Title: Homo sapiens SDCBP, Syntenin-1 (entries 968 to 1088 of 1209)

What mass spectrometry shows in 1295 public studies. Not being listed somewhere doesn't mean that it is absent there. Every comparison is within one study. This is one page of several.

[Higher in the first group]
- human KOLF2.1J iPSCs differentiated into neurons in culture; day 3 of neuronal differentiation vs undifferentiated iPSCs: 1.8× (n=5)
- human KOLF2.1J iPSCs differentiated into neurons in culture; day 7 of neuronal differentiation vs undifferentiated iPSCs: 4.4× (n=5)
- human KOLF2.1J iPSCs differentiated into neurons in culture; day 10 of neuronal differentiation vs undifferentiated iPSCs: 3.8× (n=5)
- human KOLF2.1J iPSCs differentiated into neurons in culture; day 14 of neuronal differentiation vs undifferentiated iPSCs: 3.7× (n=5); this study has 2 more such comparisons
- human NGN3-inducible iPSC-derived neurons (NGN3m line) differentiated in culture; day 3 vs day 0 of doxycycline-induced NGN3 differentiation: 1.8× (n=3)
- human NGN3-inducible iPSC-derived neurons (NGN3m line) differentiated in culture; day 5 vs day 0 of doxycycline-induced NGN3 differentiation: 1.6× (n=3)
- human Ff-I01 iPSCs differentiated into hepatocyte-like cells in 2D culture; day 7 of differentiation vs day 0 iPSCs: 1.5× (n=3)
- human Ff-I01 iPSCs differentiated into hepatocyte-like cells in 2D culture; day 13 of differentiation vs day 0 iPSCs: 1.3× (n=3)
- human jejunal enteroids derived from adult stem cells; basal-out suspension culture vs Matrigel culture, both in differentiation medium for 6 days: 4.4× (n=4)
- human JeKo-1 mantle cell lymphoma cells with CRISPR activation; CTL019 CAR-T cells (3 days) vs no CAR-T cells, non-targeting control: 2× (n=3)
- human Jurkat T cells; activation for 6 h vs unstimulated: 2.1× (n=3)
- human Jurkat T cells; activation for 18 h vs unstimulated: 3.3× (n=3)
- exosomes from human K562 chronic myeloid leukemia cells; imatinib-resistant K562IR vs imatinib-sensitive K562: 3.6× (n=5)
- lysosomes isolated by Lyso-IP from human K562 CRISPRi cells (total lysosomal extract); MYLIP knockdown vs non-targeting control: 2.5× (n=3)
- lysosomes isolated by Lyso-IP from human K562 CRISPRi cells (total lysosomal extract); ATP6V1E1 knockdown vs non-targeting control: 1.8× (n=3)
- adjacent non-tumour kidney tissue from patients with chromophobe renal cell carcinoma; chromophobe renal cell carcinoma tumour vs adjacent healthy kidney tissue: 3.1× (n=10)
- kidney organoids differentiated from human induced pluripotent stem cells; day 34 vs day 22 of differentiation: 1.6× (n=3)
- liver tissue from patients with hepatocellular carcinoma; hepatocellular carcinoma tumor vs adjacent non-tumor tissue: 2.1× (n=124)
- liver tissue of hepatocellular carcinoma patients; hepatocellular carcinoma tumor vs matched adjacent non-tumor tissue: 2× (n=8)
- immune cell-depleted cell pellets (tumor, hepatocyte and stromal cells) from liver tissue of patients with hepatocellular carcinoma; hepatocellular carcinoma tumor vs adjacent non-tumorous liver: 2.8× (n=29)
- human LUHMES cells differentiated towards neurons in culture; day 15 of differentiation vs day 0, wild type: 3.3× (n=3)
- membrane proteins from human lung adenocarcinoma cell lines; CL1-5 cell line vs CL1-0 cell line: 6.5× (n=3)
- human MCF-7 breast cancer cells; FGF2 (24 h) vs control: 9.7× (n=3)
- human MCF-7 breast cancer cells; FGF4 (24 h) vs control: 8.8× (n=3)
- human MCF7 breast cancer cells; long-term estrogen-deprived (LTED) cells in their own estrogen-free medium vs parental cells in normal medium: 2.2× (n=3)
- human MCF7 breast cancer cells; tamoxifen-resistant (TAMR) cells with 4-hydroxytamoxifen vs parental cells in normal medium: 2× (n=3)
- human MDA-MB-231 breast cancer cells; palbociclib (7 days) vs DMSO, in serum-containing medium: 1.9× (n=2)
- human MDA-MB-231 breast cancer cells; palbociclib (7 days) vs DMSO, serum-free medium for the last 24 h: 1.4× (n=3)
- human MDA-MB-231 triple-negative breast cancer cells; radioresistant vs parental (radiosensitive): 2× (n=3)
- human mesenchymal stem cells during induced adipogenic differentiation; day 2 vs day 0 of adipogenic induction, no inhibitor: 1.8× (n=3)
- human MHH-ES-1 Ewing sarcoma cells with doxycycline-inducible EWSR1-FLI1 shRNA; doxycycline-induced EWSR1-FLI1 knockdown vs untreated: 1.5× (n=3)
- human MIA PaCa-2 pancreatic cancer cells; JPH203 plus MK-2206 vs JPH203 alone: 1.6× (n=3)
- surface proteins of human monocyte-derived macrophages differentiated in culture from CD14+ blood monocytes; interferon gamma (M1 polarisation) vs M-CSF-only control: 2.2× (n=2)
- human MUTZ-3-derived dendritic-like cells; POEA (24 h) vs water: 2.4× (n=3)
- human NCI-H1944 lung adenocarcinoma cells; IFN-γ (48 h) vs no IFN-γ, both with PTP4A1 siRNA: 1.3× (n=3)
- 3D neural stem cell spheroids derived from human SBAD2 iPSCs by neural induction vs human SBAD2 induced pluripotent stem cells; day 21 neural stem cells vs day 0 iPSCs: 4× (n=5)
- hSYN1::dTomato-positive cells FACS-sorted from telencephalic organoids grown from human H9 dual reporter stem cells; day 120 vs day 40 in hSYN1::dTomato+ neurons: 2.5× (n=3)
- human OE33 oesophageal adenocarcinoma cells; radioresistant OE33R vs parental radiosensitive OE33P: 1.5× (n=4)
- formalin-fixed paraffin-embedded pancreas tissue from people; pancreatic ductal adenocarcinoma vs normal: 2.5× (n=9)
- human PaTu-8988T pancreatic cancer cells; 5 uM brequinar (24 h) vs DMSO: 1.5× (n=3)
- laser-microdissected cells from formalin-fixed prostate tissue of a patient with signet ring cell carcinoma; signet ring carcinoma cells vs non-cancerous epithelial cells: 3.4× (n=3)
- human RD-ES Ewing sarcoma cells with doxycycline-inducible EWSR1-FLI1 shRNA; doxycycline-induced EWSR1-FLI1 knockdown vs untreated: 2.6× (n=3)
- human ReNcell neural stem cells differentiated into neurons; day 8 vs day 0 of neuronal induction, 3D culture: 2.3× (n=2)
- human ReNcell neural stem cells differentiated into neurons; day 18 vs day 0 of neuronal induction, 3D culture: 3× (n=2)
- human RPE1 cells arrested in G1 with palbociclib; palbociclib alone (enlarged) vs palbociclib plus Torin1 for 6 days: 1.4× (n=3)
- in vitro differentiated human SGBS adipocytes; 10 µM TBBPA vs DMSO (8 days): 1.6× (n=4)
- human SH-SY5Y neuroblastoma cells; differentiation for 10 days vs undifferentiated, wild type: 1.6× (n=3)
- human SKBR3 cells; 10-fold excess cysteine vs complete medium (24 h): 2.6× (n=3)
- human SU-DHL-6 diffuse large B cell lymphoma cells; EZH2 inhibitor vs DMSO: 1.6× (n=4)
- human SU-DHL-6 diffuse large B cell lymphoma cells; DOT1L inhibitor plus EZH2 inhibitor vs DMSO: 1.7× (n=4)
- undifferentiated human THP-1 monocytic cells; 20 nm ammonium gold nanoparticles (15 µg/mL, 24 h) vs untreated: 1.6× (n=3)
- human THP-1 monocytic cells; LPS (100 ng/ml, 24 h) vs untreated: 1.6× (n=3)
- PMA-differentiated human THP-1 macrophages vs human THP-1 cells; PMA-differentiated M0 macrophages vs undifferentiated THP-1 monocytes: 2× (n=3)
- human U251 glioblastoma cells under continuous temozolomide treatment; temozolomide for 3 days vs untreated: 1.5× (n=5)
- human U251 glioblastoma cells under continuous temozolomide treatment; temozolomide for 6 days vs untreated: 1.9× (n=5)
- human U251 glioblastoma cells under continuous temozolomide treatment; temozolomide for 10 days vs untreated: 1.6× (n=5)
- primary human umbilical vein endothelial cells (HUVEC); 1 mM glyoxal (48 h) vs untreated: 1.9× (n=4)
- primary human umbilical vein endothelial cells (HUVEC) cultured in vitro; 1 mM glyoxal (48 h) vs untreated: 1.5× (n=4)
- human umbilical vein endothelial cells (HUVEC) cultured under flow or static conditions; laminar shear stress vs static: 1.8× (n=4)
- human UM-Chor1 chordoma cells expressing Cas9; TBXT-inhibiting DARPin D4 vs control DARPin E3_5, both with non-targeting sgRNA: 1.6× (n=3)
- human VL-17A cells (HepG2 derivative overexpressing alcohol dehydrogenase and CYP2E1); 100 mM ethanol for 48 h vs untreated: 1.7× (n=5)
- human WERI-RB1 retinoblastoma cells; etoposide-resistant WERI-ETOR vs parental WERI-RB1: 1.9× (n=5)

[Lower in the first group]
- human 22Rv1 prostate cancer cells vs human RWPE-1 benign prostate epithelial cells; 22Rv1 prostate cancer cells vs benign RWPE-1 cells, both in MEM: 4.3× (n=3)
- human A375 melanoma cells; riboflavin-deficient vs 1 µM riboflavin medium, 144 h: 1.5× (n=5)
- human A549 cells; PR8 virus with NS1 F103/M106 infection vs mock: 1.7× (n=6)
- human acute myeloid leukaemia cells; TGS1 knockdown vs control shRNA: 1.8× (n=3)
- aortic valve tissue from human patients; severe calcific aortic stenosis vs non-stenotic controls: 1.6× (n=9)
- differentiated polarized monolayers of human ARPE-19 cells; LPS (24 h) vs untreated: 1.3× (n=3)
- human ASC/TERT1 adipose-derived mesenchymal stem cells carrying an empty vector; osteogenic induction for 14 days vs growth medium (day 0), mock control cells: 2.5× (n=3)
- human ASC/TERT1 adipose-derived mesenchymal stem cells carrying a control shRNA vector; osteogenic induction for 14 days vs growth medium (day 0), control shRNA cells: 2.2× (n=3)
- purified blood neutrophil granulocytes from humans; chronic granulomatous disease vs healthy: 1.8× (n=5)
- concentrated conditioned medium of human bone marrow-derived multipotent stromal cells cultured in serum-free medium; IFN-gamma vs untreated: 1.6× (n=4)
- concentrated conditioned medium of human bone marrow-derived multipotent stromal cells cultured in serum-free medium; CHIR99021 plus IFN-gamma vs untreated: 1.5× (n=4)
- brain organoids derived from human induced pluripotent stem cells; prototypic OROV BeAn infection vs mock: 1.7× (n=3)
- human CD4+ T cells infected in vitro with wild-type HIV-1; tazemetostat vs DMSO, wild-type HIV-1 infection: 1.6× (n=6)
- brain microvessels isolated from post-mortem human cortex; development group (neonates and infants) vs children and adults: 1.7× (n=10)
- primary chronic lymphocytic leukemia B cells from peripheral blood of patients, cultured ex vivo; 48 h after BCR stimulation vs before stimulation: 1.7× (n=6)
- conditioned basal media from primary human coronary artery smooth muscle cells; wild-type anastellin (30 µM, 24 h) vs untreated: 3.4× (n=3)
- conditioned basal media from primary human coronary artery smooth muscle cells; L37AY40A mutant anastellin (30 µM, 24 h) vs untreated: 2.1× (n=3)
- human CRL-1620 brain cancer cells; Plasmax vs DMEM culture medium: quantified only in DMEM (n=3)
- human CRL-1620 brain cancer cells; Plasmax vs EMEM culture medium: quantified only in EMEM (n=3)
- conditioned medium of human H1299 leader subpopulation cells vs conditioned medium of human H1299 follower subpopulation cells; leader vs follower subpopulation: 2.2× (n=4)
- conditioned medium of human DiFi colorectal cancer cells; 3D bioreactor vs 2D plate culture, exomeres: 4.3× (n=3)
- human DLD-1 colon cancer cells; 40 µM berberine vs DMSO control: 2× (n=3, technical repeats)
- human DU145 prostate cancer cells; GC7 vs untreated: 1.7× (n=3)
- human HCCLM3 hepatocellular carcinoma cells; TGFB1 (10 ng/mL, 48 h) vs untreated: 1.9× (n=3)
- human HCT116 colon cancer cells; 20 µM berberine vs DMSO control: quantified only in control (n=3, technical repeats)
- formalin-fixed paraffin-embedded endomyocardial biopsies from human heart; ATTR amyloidosis vs AL amyloidosis: 1.5× (n=28)
- human HEK293T cells; cysteine-free vs cysteine-containing medium, LRRC58 siRNA: 1.7× (n=3)
- human induced pluripotent stem cells undergoing hepatogenic differentiation; day 12 of HC3X differentiation vs day 0 undifferentiated: 2.1× (n=4)
- human induced pluripotent stem cells undergoing hepatogenic differentiation; day 20 of HC3X differentiation vs day 0 undifferentiated: 3.5× (n=4)
- human HFFF-TERT fibroblasts; vaccinia virus 18 h vs 18 h mock: 1.6× (n=3)
- human HMC3 microglial cells; narciclasine (24 h) vs DMSO: 2.4× (n=3)
- induced hepatocytes differentiated from human iPSCs in culture vs human induced pluripotent stem cells; induced hepatocytes vs iPSCs, both control: 1.8× (n=5)
- human induced pluripotent stem cells 201B7 vs human dermal fibroblasts HDF1388 in culture; iPSC 201B7 vs parental dermal fibroblasts: 9× (n=3)
- small extracellular vesicles from the supernatant of human iPSC-derived astrocytes; TNFα and IL-1β stimulation (14 days) vs unstimulated: 3.4× (n=5)
- decellularized extracellular matrix deposited by iPSC-derived cardiac fibroblasts; pro-fibrotic conditions (no bFGF, higher seeding density) vs control (bFGF): 2.3× (n=3)
- human K029A melanoma cells; chronic BRAF-inhibitor resistant vs parental, both DMSO-treated: 2.5× (n=3)
- immortalized human KM155C25 skeletal muscle satellite cells; differentiation day 2 (48 h) vs proliferating myoblasts (day -1): 1.4× (n=3)
- immortalized human KM155C25 skeletal muscle satellite cells; differentiation day 3 (72 h) vs proliferating myoblasts (day -1): 1.5× (n=3)
- immortalized human KM155C25 skeletal muscle satellite cells; differentiation day 4 (96 h) vs proliferating myoblasts (day -1): 1.5× (n=3)
- human LNCaP prostate cancer cells vs human RWPE-1 benign prostate epithelial cells; LNCaP prostate cancer cells vs benign RWPE-1 cells, both in MEM: 1.9× (n=3)
- FACS-sorted green-labelled human M1B26 cells (transformed MCF10A derivative) vs FACS-sorted red-labelled human MCF10A breast epithelial cells; transformed M1B26 cells vs MCF10A cells: 1.6× (n=5)
- human MDA-MB-231 breast cancer cells; Melbourne Medium vs conventional DMEM, both in 2D culture: 2× (n=4)
- conditioned medium of human MIA PaCa-2 cells; MMP15 siRNA vs control siRNA: 1.6× (n=3)
- extracellular vesicles secreted by human MOLM-14 acute myeloid leukemia cells; 100 nM crenolanib vs DMSO control: 1.9× (n=3)
- extracellular vesicles secreted by human MOLM-14 acute myeloid leukemia cells; 10 nM crenolanib plus 50 nM HPI-1 vs DMSO control: 1.7× (n=3)
- in vitro polarized macrophages derived from blood monocytes of healthy donors; M1 polarization (LPS + IFN-gamma) vs M2 polarization (IL-4 + IL-13): 2× (n=3)
- monocyte-derived myeloid cells from healthy human blood donors; CAF-induced MDSC vs immature dendritic cells: 2.8× (n=3)
- primary human myotubes differentiated in culture from skeletal muscle myoblasts in serum-free medium; IGF1 supplementation vs none, day 5 of differentiation: 1.7× (n=4)
- human PaTu-8902 pancreatic cancer cells; 5 uM brequinar (7 days) vs DMSO: 1.6× (n=3)
- human PC-3 prostate cancer cells; long-term zinc treatment vs untreated: 2.6× (n=3)
- human PC3 prostate cancer cells vs human RWPE-1 benign prostate epithelial cells; PC3 prostate cancer cells vs benign RWPE-1 cells, both in MEM: 3.8× (n=3)
- human induced pluripotent stem cell-derived retinal pigment epithelium monolayers; 48 h after enzymatic dissociation vs undissociated monolayer: 1.7× (n=3)
- human RWPE-1 benign prostate epithelial cells; KSFM vs MEM culture medium in RWPE-1 cells: 2.3× (n=3)
- human SK-N-SH neuroblastoma cells; Japanese encephalitis virus infection vs mock: 2.5× (n=3)
- human SK-N-SH neuroblastoma cells; West Nile virus infection vs mock: 1.9× (n=3)
- human SKOV3-IP1 ovarian cancer cells; 500 nM decitabine vs untreated: 2.2× (n=3)
- sputum of adults and adolescents; primary ciliary dyskinesia vs cystic fibrosis before therapy: 1.6× (n=29)
- sputum of people with cystic fibrosis; ELX/TEZ/IVA treatment vs baseline before treatment: 1.6× (n=23)
- patient-derived SU-DIPGXIII diffuse midline glioma cells; FB23-2 (8 µM, 24 h) vs DMSO: quantified only in DMSO control (n=3)